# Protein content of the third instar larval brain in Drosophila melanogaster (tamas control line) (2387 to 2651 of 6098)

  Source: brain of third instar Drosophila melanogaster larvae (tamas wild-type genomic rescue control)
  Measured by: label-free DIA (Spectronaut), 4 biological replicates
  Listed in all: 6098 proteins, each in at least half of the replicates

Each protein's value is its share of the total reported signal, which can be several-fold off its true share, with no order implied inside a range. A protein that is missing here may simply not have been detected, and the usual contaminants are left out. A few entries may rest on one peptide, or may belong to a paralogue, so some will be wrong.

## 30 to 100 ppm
Gene	Description
13506	FI23916p1
ABCB7	ATP binding cassette subfamily B member 7, isoform B
Acyp2	Acylphosphatase-2
Adk3	Adenosine kinase
Ae2	Anion exchange protein
Alg2	Alpha-1,3/1,6-mannosyltransferase ALG2
anon-69Ag	FI19811p1
anon-EST:Posey113	Uncharacterized protein, isoform B
anon-WO0172774.118	LD21662p
Arc1	Activity-regulated cytoskeleton associated protein 1
Arpc1	Actin-related protein 2/3 complex subunit
Art8	Arginine methyltransferase 8
AstC	Allatostatin C, isoform B
Atg4a	Cysteine protease
ATP8A	Phospholipid-transporting ATPase
Aven	Apoptosis and caspase activation inhibitor, isoform A
barc	Barricade, isoform A
BcDNA:GH02439	Uncharacterized protein, isoform O
BcDNA:LD06317	GEO05053p1
BcDNA:LD24586	Ribosome biogenesis regulatory protein
BcDNA:LD28680	Uncharacterized protein
BcDNA:RE26528	RE26528p
Bdbt	Protein Bride of doubletime
beg	Probable malonyl-CoA-acyl carrier protein transacylase, mitochondrial
bocks	LEM domain-containing protein Bocksbeutel
brat	Protein brain tumor
CaMKI	Calcium/calmodulin-dependent protein kinase I, isoform I
Ccdc58	Coiled-coil domain-containing protein 58
Cdc16	Cell division cycle 16
CDC40	Pre-mRNA-processing factor 17
Cdk5	Cyclin-dependent kinase 5 homolog
CG10982	Uncharacterized protein, isoform C
CG13601	Putative OPA3-like protein CG13603
CG14230	Probable RNA-binding protein CG14230
CG14286	UPF0488 protein CG14286
CG15014	THUMP domain-containing protein 1 homolog
CG16790	U6 snRNA phosphodiesterase 1
Cg17746	protein-serine/threonine phosphatase
CG2061	LanC-like protein 3 homolog
CG2614	eEF1A lysine and N-terminal methyltransferase homolog
CG32486	Zinc finger TRAF-type-containing protein 1 homolog
CG32543	Uncharacterized protein, isoform A
CG32920	RE23139p1
CG4831	Uncharacterized protein, isoform E
cg7903	Uncharacterized protein, isoform B
CG9951	Coiled-coil domain-containing protein 22 homolog
cmtr2	Cap-specific mRNA (nucleoside-2'-O-)-methyltransferase 2
Coq3	Ubiquinone biosynthesis O-methyltransferase, mitochondrial
Cortactin	Cortactin, isoform A
crn	Protein crooked neck
crol	CROL ALPHA
csul	Protein arginine N-methyltransferase 5
Ctr1A	Copper transporter
Dcr-2	Endoribonuclease Dcr-2
DCTN3-p24	CG9893 protein
Dera	2-deoxy-D-ribose 5-phosphate aldolase
Dhit	Double hit, isoform C
DhpD	Guanine deaminase
Dif	Dorsal-related immunity factor, isoform C
Dip-C	Dipeptidase C, isoform A
Dis3l2	Dis3 like 3'-5' exoribonuclease 2, isoform C
Dmel\CG11882	FI15955p1
Dmel\CG11883	Uncharacterized protein, isoform C
Dmel\CG12134	WD repeat-containing protein 89
Dmel\CG12213	Uncharacterized protein, isoform C
Dmel\CG12355	Uncharacterized protein, isoform B
Dmel\CG1275	GH23190p
Dmel\CG12822	GH21247p
Dmel\CG13369	Ribokinase
Dmel\CG13972	Dynein regulatory complex protein 9
Dmel\CG14095	Uncharacterized protein
Dmel\CG15445	LD38858p
Dmel\CG15514	Uncharacterized protein, isoform B
Dmel\CG17121	RH48101p
Dmel\CG17271	Uncharacterized protein, isoform A
Dmel\CG2063	LP07727p
Dmel\CG2076	RH72958p
Dmel\CG2100	GM13341p
Dmel\CG31360	GEO09656p1
Dmel\CG31729	Phospholipid-transporting ATPase
Dmel\CG40470	FI02158p
Dmel\CG42239	Uncharacterized protein
Dmel\CG42307	GH15104p1
Dmel\CG42361	Uncharacterized protein
Dmel\CG42376	GH09380p1
Dmel\CG4332	Lipid scramblase CLPTM1L
Dmel\CG43736	Uncharacterized protein, isoform I
Dmel\CG4537	Cysteine-rich PDZ-binding protein
Dmel\CG5726	RE28271p
Dmel\CG5946	NADH-cytochrome b5 reductase
Dmel\CG6340	GH25653p
Dmel\CG6465	N-acyl-L-amino-acid amidohydrolase
Dmel\CG6726	N-acyl-aliphatic-L-amino acid amidohydrolase
Dmel\CG6937	RRM domain-containing protein
Dmel\CG6984	Enoyl-CoA hydratase domain-containing protein 3, mitochondrial
Dmel\CG7191	HL01609p
Dmel\CG7239	RE17389p
Dmel\CG7632	SD17025p
Dmel\CG8173	RE25723p
Dmel\CG8531	LD27406p
Dmel\CG8607	Uncharacterized protein
Dmel\CG9021	LP05310p
Dmel\CG9300	Nucleolar protein 11
Dmel\CG9684	Veneno
Dmel\CG9915	Uncharacterized protein, isoform B
Dmel\CG9986	LD27564p
dmrt99B	Doublesex-Mab related 99B
Dph5	Diphthine methyl ester synthase
e(y)3	Supporter of activation of yellow protein
E2f2	Transcription factor E2F2
Ect3	Beta-galactosidase
EMC10	ER membrane protein complex subunit 10
Fatp1	Fatty acid transport protein 1, isoform F
fipi	Factor of interpulse interval
fray	Non-specific serine/threonine protein kinase
galectin	Galectin
GAPsec	TBC1 domain family member 13
GCS1	Glucosidase 1, isoform B
Gint3	GDI interacting protein 3, isoform B
Gnpda	Glucosamine-6-phosphate deaminase
GstD10	Glutathione S transferase D10, isoform A
GstE4	Glutathione S transferase E4
Hao	FMN hydroxy acid dehydrogenase domain-containing protein
Helz	Helicase with zinc finger, isoform B
Hip1	Huntingtin interacting protein 1, isoform B
HP5	Heterochromatin protein 5, isoform B
Hrd3	HMG-coA reductase degradation 3, isoform A
HspB8	RE23625p
Hug	Protein hugin
Ide	Insulin-degrading enzyme
ImpL2	Neural/ectodermal development factor IMP-L2
ix	Mediator of RNA polymerase II transcription subunit 29
jef	Jet fuel, isoform A
jub	LIM domain-containing protein jub
klg	Klingon
kto	Mediator of RNA polymerase II transcription subunit 12
Kyat	FI04487p
l(2)tid	DnaJ homolog l(2)tid, mitochondrial
l(3)07882	Nucleolar protein 14 homolog
l(3)72Dn	Lethal (3) 72Dn, isoform B
Lar	Tyrosine-protein phosphatase Lar
Larp4B	La-related protein Larp4B
lin-52	Lin-52, isoform A
lincRNA.1023	FI02109p
Lk	Leucokinin
Madm	Nuclear receptor-binding protein homolog
MBD-R2	Protein MBD-R2
mbl	Muscleblind, isoform O
MED14	Mediator of RNA polymerase II transcription subunit 14
MED19	Mediator of RNA polymerase II transcription subunit 19
MED25	Mediator of RNA polymerase II transcription subunit 25
MED8	Mediator of RNA polymerase II transcription subunit 8
Mettl1	tRNA (guanine-N(7)-)-methyltransferase
Mettl5	rRNA N(6)-adenosine-methyltransferase Mettl5
Mlp60A	Muscle LIM protein 1
mmd	Mind-meld, isoform H
Mocs3	Adenylyltransferase and sulfurtransferase MOCS3
mop	Myopic
MRP	Multidrug-Resistance like protein 1, isoform M
mRpL14	60S ribosomal protein L23
mRpL24	Large ribosomal subunit protein uL24m
mRpL3	Mitochondrial ribosomal protein L3
mRpL4	Large ribosomal subunit protein uL4m
mRpL47	Large ribosomal subunit protein uL29m
mRpL51	Large ribosomal subunit protein mL51
mRpS17	GEO07594p1
mRpS18B	28S ribosomal protein S18-2, mitochondrial
mrva	Lysosomal dipeptide transporter MFSD1
Msr-110	EN protein binding protein
mtm	Phosphatidylinositol-3,5-bisphosphate 3-phosphatase
Mvk	Mevalonate kinase
Myo31DF	Unconventional myosin ID
Nadsyn	Glutamine-dependent NAD(+) synthetase
Nak	Numb-associated kinase, isoform A
Nca	Neurocalcin homolog
Ncc69	Sodium chloride cotransporter 69, isoform C
ncm	Pre-mRNA-splicing factor CWC22 homolog
ND-ASHI	NADH dehydrogenase [ubiquinone] 1 beta subcomplex subunit 8, mitochondrial
NdufAF4	NADH dehydrogenase [ubiquinone] 1 alpha subcomplex assembly factor 4
Nepl13	Neprilysin-like 13
Nepl15	FI07649p
NitFhit	Nitrilase and fragile histidine triad fusion protein NitFhit
nmd	GH08677p
Nup35	Nucleoporin Nup35
Nup75	Nuclear pore complex protein Nup75
pain	Transient receptor potential cation channel protein painless
Pak	Serine/threonine-protein kinase Pak
pds5	Precocious dissociation of sisters 5, isoform A
Pex3	Peroxisomal assembly protein PEX3
PF1	PHD finger protein 12
Pgant5	Polypeptide N-acetylgalactosaminyltransferase 5
PhLP1	Phosducin-like protein 1
PIG-S	Phosphatidylinositol glycan anchor biosynthesis class S
pip	Uronyl 2-sulfotransferase homolog pip
Pis	CDP-diacylglycerol--inositol 3-phosphatidyltransferase
Plc21C	1-phosphatidylinositol 4,5-bisphosphate phosphodiesterase classes I and II
Plp	Pericentrin-like protein, isoform P
PolD3	DNA polymerase delta subunit 3
POLDIP2	GH11824p
PRAS40	LOBE
PrBP	Probable cGMP 3',5'-cyclic phosphodiesterase subunit delta
prod	Regulatory protein zeste
promL	Prominin-like protein
Pu	GTP cyclohydrolase 1
puf	Ubiquitin carboxyl-terminal hydrolase puf
Pus7	Pseudouridylate synthase 7 homolog
r2d2	LD06392p
RAF2	LD37257p
Ranbp21	LD26789p
Ras64B	Ras-like protein 2
Rb97D	Ribonucleoprotein RB97D
Rbf	Retinoblastoma family protein
Rcd-1	CCR4-NOT transcription complex subunit 9
rdgBbeta	Cytoplasmic phosphatidylinositol transfer protein 1
repo	GH05443p
RfC38	Replication factor C 38kD subunit, isoform A
RpL36A	IP17351p
Rrp45	Exosome complex component RRP45
RtcB	RNA-splicing ligase RtcB homolog
SamDC	S-adenosylmethionine decarboxylase proenzyme
sas	Putative epidermal cell surface receptor
Sas10	Something about silencing protein 10
sau	Golgi phosphoprotein 3 homolog sauron
sbb	Scribbler, isoform J
scaf6	LD21442p
schlank	LD18904p
Sdhaf3	Succinate dehydrogenase assembly factor 3, mitochondrial
Setd3	Actin-histidine N-methyltransferase
Shal	Potassium voltage-gated channel protein Shal
sls	Titin
Snx27	LD13361p
Sod3	Extracellular superoxide dismutase [Cu-Zn]
Spase22-23	Signal peptidase complex subunit 3
Spn	Neurabin-1
Spx	Splicing factor 3B subunit 4
Srrm234	Serine-arginine repetitive matrix 2/3/4, isoform F
stnA	Protein stoned-A
STUB1	Carboxy terminus of Hsp70-interacting protein
su(sable)	Protein suppressor of sable
Tango4	Pleiotropic regulator 1
tau	Microtubule-associated protein
tej	FI02030p
Ten-a	Teneurin-a
Tg	Transglutaminase, isoform B
thoc5	THO complex subunit 5
tnc	Tenectin isoform 1
TORIP	LD31235p
Trm1	tRNA (guanine(26)-N(2))-dimethyltransferase
Tsf1	Transferrin
Tsr1	Pre-rRNA-processing protein TSR1 homolog
TTLL12	LD38689p
tum	Rac GTPase-activating protein 1
tutl	Protein turtle
Ube4B	Ubiquitin conjugation factor E4 B
Ublcp1	Ubiquitin-like domain-containing CTD phosphatase 1
Ubr3	E3 ubiquitin-protein ligase Ubr3
uex	Unextended protein
Ugt35A1	LD21102p
uif	Uninflatable, isoform B
Usp47	Ubiquitin carboxyl-terminal hydrolase 47
Usp8	Ubiquitin carboxyl-terminal hydrolase
wap	DDB1- and CUL4-associated factor 7
WRNexo	3'-5' exonuclease
XRCC1	FI04011p
Zir	LD20667p